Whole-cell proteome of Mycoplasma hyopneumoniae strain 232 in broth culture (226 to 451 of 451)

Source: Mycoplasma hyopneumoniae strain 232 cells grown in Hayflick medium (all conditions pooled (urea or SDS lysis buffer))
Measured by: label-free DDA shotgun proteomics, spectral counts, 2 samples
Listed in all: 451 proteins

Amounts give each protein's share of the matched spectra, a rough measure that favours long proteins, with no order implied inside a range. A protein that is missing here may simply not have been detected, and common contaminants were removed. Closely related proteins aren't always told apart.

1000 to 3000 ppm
Gene,Protein
CIB43_00194,Uncharacterized protein
CIB43_00221,Uncharacterized protein
CIB43_00624,LemA family protein
CIB43_00633,Uncharacterized protein
CIB43_00825,Probable transcriptional regulatory protein CIB43_00825
CIB43_00836,DUF2714 domain-containing protein
dnaA,Chromosomal replication initiator protein DnaA
FEF30_01050,Leucine-rich repeat domain-containing protein
FEF30_01605,Dehydrogenase
FEF30_01695,DJ-1 family protein
FEF30_02370,High affinity transport system protein
FEF30_02790,DUF31 domain-containing protein
FEF30_02805,Uncharacterized protein
FEF30_02835,ABC transporter ATP-binding protein
FEF30_03600,Uncharacterized protein
infC,Translation initiation factor IF-3
ktrA,Ktr system potassium uptake protein A
lepA,Elongation factor 4
mgtE,Magnesium transporter MgtE
mnmA,tRNA-specific 2-thiouridylase MnmA
msrB,peptide-methionine (R)-S-oxide reductase
pheS,phenylalanine--tRNA ligase
rbsA,Ribose import ATP-binding protein RbsA
recR,Recombination protein RecR
rplI,Large ribosomal subunit protein bL9
rplJ,Large ribosomal subunit protein uL10
rplL,Large ribosomal subunit protein bL12
rplN,Large ribosomal subunit protein uL14
rplO,Large ribosomal subunit protein uL15
rplR,Large ribosomal subunit protein uL18
rpsK,Small ribosomal subunit protein uS11
rpsS,Small ribosomal subunit protein uS19
rsmD,16S rRNA (Guanine(966)-N(2))-methyltransferase RsmD
serS,Serine--tRNA ligase
topA,DNA topoisomerase 1
trmD,Multifunctional fusion protein
tyrS,Tyrosine--tRNA ligase
ulaE,L-ribulose-5-phosphate 3-epimerase
xylG,Xylose import ATP-binding protein XylG

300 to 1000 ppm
Symbol,Description
A0A223MAI9,Rho termination factor-like N-terminal domain-containing protein
A0A346NVE5,Adhesin like-protein P146
artM_1,Arginine transport ATP-binding protein ArtM
atpF,ATP synthase subunit b
cdd,Cytidine deaminase
CIB43_00104,Phospholipid/glycerol acyltransferase domain-containing protein
CIB43_00159,Lipoprotein
CIB43_00160,Uncharacterized protein
CIB43_00294,Uncharacterized protein
CIB43_00298,Lipoprotein
CIB43_00299,Uncharacterized protein
CIB43_00305,Uncharacterized protein
CIB43_00313,Single-stranded DNA-binding protein
CIB43_00315,Uncharacterized protein
CIB43_00391,Major facilitator superfamily (MFS) profile domain-containing protein
CIB43_00407,Uncharacterized protein
CIB43_00474,Lipoprotein
CIB43_00518,DJ-1/PfpI domain-containing protein
CIB43_00523,Uncharacterized protein
CIB43_00525,Nucleoid-associated protein CIB43_00525
CIB43_00528,DNA polymerase III subunit delta
CIB43_00536,Calcium-transporting ATPase 1
CIB43_00604,Glycine cleavage system H-like protein
CIB43_00622,Uncharacterized protein
CIB43_00669,DNA polymerase III delta subunit-like C-terminal domain-containing protein
CIB43_00702,Type III restriction endonuclease subunit M
CIB43_00744,Lipoprotein
CIB43_00766,Lipoprotein
CIB43_00778,DUF1410 domain-containing protein
CIB43_00780,DUF1410 domain-containing protein
CIB43_00786,DUF1410 domain-containing protein
CIB43_00788,Metallophosphoesterase
CIB43_00811,Uncharacterized protein
CIB43_00834,Uncharacterized protein
CIB43_00843,Uncharacterized protein
CIB43_00896,Uncharacterized protein
CIB43_00904,Gcp-like domain-containing protein
cmk,Cytidylate kinase
cysS_2,Cysteine--tRNA ligase
dacA,Diadenylate cyclase
der,GTPase Der
dnaB,Replicative DNA helicase
dnaG,DNA primase
dppB_1,Dipeptide transport system permease protein DppB
dppB_2,ABC transporter permease
dppC,ABC transporter permease
ecfT,Energy-coupling factor transporter transmembrane protein EcfT
engB,Probable GTP-binding protein EngB
era,GTPase Era
FEF30_00045,Site-specific DNA-methyltransferase (adenine-specific)
FEF30_00170,GGDEF domain-containing protein
FEF30_00210,TatD family deoxyribonuclease
FEF30_00245,Lipoprotein
FEF30_00250,LppA family lipoprotein
FEF30_00370,DUF4065 domain-containing protein
FEF30_00450,ATP-binding cassette domain-containing protein
FEF30_00465,Glutamyl-tRNA amidotransferase
FEF30_00595,F0F1 ATP synthase subunit gamma
FEF30_00715,Uncharacterized protein
FEF30_00865,DUF2130 domain-containing protein
FEF30_01000,Uncharacterized protein
FEF30_01120,peptide chain release factor N(5)-glutamine methyltransferase
FEF30_01160,YqaJ viral recombinase domain-containing protein
FEF30_01570,5-deoxy-glucuronate isomerase
FEF30_01790,P102-like protein
FEF30_01845,Cof-type HAD-IIB family hydrolase
FEF30_01870,Uncharacterized protein
FEF30_01990,ATP-binding cassette domain-containing protein
FEF30_02215,DUF3137 domain-containing protein
FEF30_02235,Uncharacterized protein
FEF30_02415,ATP-binding cassette domain-containing protein
FEF30_02440,Ascorbate-specific PTS system EIIA component
FEF30_02690,DUF2779 domain-containing protein
FEF30_02740,YbhB/YbcL family Raf kinase inhibitor-like protein
FEF30_02900,Uncharacterized protein
FEF30_02905,Uncharacterized protein
FEF30_02930,Lipoprotein
FEF30_02945,Lactate dehydrogenase
FEF30_02975,Cof-type HAD-IIB family hydrolase
FEF30_03050,PTS fructose transporter subunit IIABC
FEF30_03300,ABC transporter ATP-binding protein
FEF30_03450,Class II fructose-bisphosphate aldolase family protein
FEF30_03495,5'-3' exonuclease
FEF30_03565,Ribonuclease
FEF30_03570,YneF family protein
FEF30_03635,ABC transporter permease
FEF30_03640,ABC transporter permease
FEF30_03660,PTS glucose transporter subunit IIA
FEF30_03665,DUF31 domain-containing protein
ftsE,Cell division ATP-binding protein FtsE
ftsZ,Cell division protein FtsZ
glpQ,Glycerophosphodiester phosphodiesterase
glyA,Probable serine hydroxymethyltransferase
ileS_1,Isoleucine--tRNA ligase
ileS_2,Isoleucine--tRNA ligase
infA,Translation initiation factor IF-1
iolC,5-dehydro-2-deoxygluconokinase
iolE,Inosose dehydratase
lgt,Prolipoprotein diacylglyceryl transferase
lolD_1,Lipoprotein-releasing system ATP-binding protein LolD
map,Methionine aminopeptidase
mnmG,tRNA uridine 5-carboxymethylaminomethyl modification enzyme MnmG
mtnN,5'-methylthioadenosine/S-adenosylhomocysteine nucleosidase
nadE,NH(3)-dependent NAD(+) synthetase
natA,ABC transporter ATP-binding protein
nfo,Probable endonuclease 4
nrnA_1,Bifunctional oligoribonuclease and PAP phosphatase NrnA
obgE,GTPase Obg
oppC,Oligopeptide transport system permease protein OppC
p146,p146 adhesin like-protein
pgi,Glucose-6-phosphate isomerase
pheT_1,Phenylalanine--tRNA ligase beta subunit
pheT_2,Phenylalanine--tRNA ligase beta subunit
polC,DNA polymerase III PolC-type
pth,Peptidyl-tRNA hydrolase
Q0H0F7,Uncharacterized protein
Q49521,Pr1
Q49522,Pr2
rbfA,Ribosome-binding factor A
rbgA,Ribosome biogenesis GTPase A
rbsC,Ribose import permease protein RbsC
recA,Protein RecA
rplK,Large ribosomal subunit protein uL11
rplP,Large ribosomal subunit protein uL16
rplQ,Large ribosomal subunit protein bL17
rplT,Large ribosomal subunit protein bL20
rplU,Large ribosomal subunit protein bL21
rplX,Large ribosomal subunit protein uL24
rpmA,Large ribosomal subunit protein bL27
rpmC,Large ribosomal subunit protein uL29
rpmE,50S ribosomal protein L31
rpoB_1,DNA-directed RNA polymerase
rpsB_1,Small ribosomal subunit protein uS2
rpsJ,Small ribosomal subunit protein uS10
rpsL,Small ribosomal subunit protein uS12
rpsM,Small ribosomal subunit protein uS13
rpsO,Small ribosomal subunit protein uS15
rpsP,Small ribosomal subunit protein bS16
rpsR,Small ribosomal subunit protein bS18
rpsT,Small ribosomal subunit protein bS20
rsgA,Small ribosomal subunit biogenesis GTPase RsgA
rsmH,Ribosomal RNA small subunit methyltransferase H
scpB,Segregation and condensation protein B
secY,Protein translocase subunit SecY
spsB,Signal peptidase I
steT,APC family permease
tabA,Toxin-antitoxin biofilm protein TabA
tdk,Thymidine kinase
tmk,Thymidylate kinase
trpS,Tryptophan--tRNA ligase
ulaC_2,Ascorbate-specific PTS system EIIA component
uvrB,UvrABC system protein B
xylH,Xylose transport system permease protein XylH
ybfK,Carboxylesterase YbfK
ychF,Ribosome-binding ATPase YchF

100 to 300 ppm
Gene,Description
atpH,ATP synthase subunit delta
CIB43_00045,Ribosome assembly cofactor RimP
CIB43_00051,PTS EIIB type-1 domain-containing protein
CIB43_00117,DUF21 domain-containing protein
CIB43_00187,Uncharacterized protein
CIB43_00274,DUF4231 domain-containing protein
CIB43_00312,Uncharacterized protein
CIB43_00334,Uncharacterized protein
CIB43_00399,Uncharacterized protein
CIB43_00540,Uncharacterized protein
CIB43_00680,Uncharacterized protein
CIB43_00817,Lipoprotein
FEF30_00075,ATP-binding cassette domain-containing protein
FEF30_00845,ZIP Zinc transporter
FEF30_01180,Ribulose-phosphate 3-epimerase
FEF30_02010,NADH-dependent flavin oxidoreductase
FEF30_02185,site-specific DNA-methyltransferase (adenine-specific)
FEF30_02465,ABC transporter ATP-binding protein
FEF30_03175,ROK family protein
FEF30_03215,ECF transporter S component
glyQS_1,Glycine--tRNA ligase
ihfB,Viral histone-like protein
mutM,Formamidopyrimidine-DNA glycosylase
Q6Q314,p65 surface lipoprotein
Q9FB08,Uncharacterized protein
rpmG2,Large ribosomal subunit protein bL33
rpoE,DNA-directed RNA polymerase subunit delta
rsmE,Ribosomal RNA small subunit methyltransferase E
smc_2,Chromosome partition protein Smc
trmB,tRNA (guanine-N(7)-)-methyltransferase
whiA,DNA-binding protein WhiA
yigZ,IMPACT family member YigZ